**Uncharacterized protein (Tc00.1047053511033.29) in Trypanosoma cruzi [Q4CS68]**

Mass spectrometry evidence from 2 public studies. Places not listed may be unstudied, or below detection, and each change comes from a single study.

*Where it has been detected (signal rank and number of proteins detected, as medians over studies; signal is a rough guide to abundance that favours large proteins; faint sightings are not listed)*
amastigotes	no. 320 of 4700 (1 study)
epimastigotes	no. 770 of 7500 (1 study)
trypomastigotes	no. 1500 of 3400 (1 study)
cultured cells	no. 2100 of 3200 (1 study)

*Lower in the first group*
metacyclic trypomastigotes vs epimastigotes — Trypanosoma cruzi Sylvio X10 metacyclic trypomastigotes purified from culture vs Trypanosoma cruzi Sylvio X10 epimastigotes from axenic culture — 4.4× (n=4)
amastigotes vs epimastigotes — Trypanosoma cruzi Sylvio X10 amastigotes purified from infected H9-C2 cardiomyocyte cultures vs Trypanosoma cruzi Sylvio X10 epimastigotes from axenic culture — 5.1× (n=4)
cell-derived trypomastigotes vs epimastigotes — Trypanosoma cruzi Sylvio X10 cell culture-derived trypomastigotes from infected H9-C2 cardiomyocyte cultures vs Trypanosoma cruzi Sylvio X10 epimastigotes from axenic culture — 3.5× (n=4)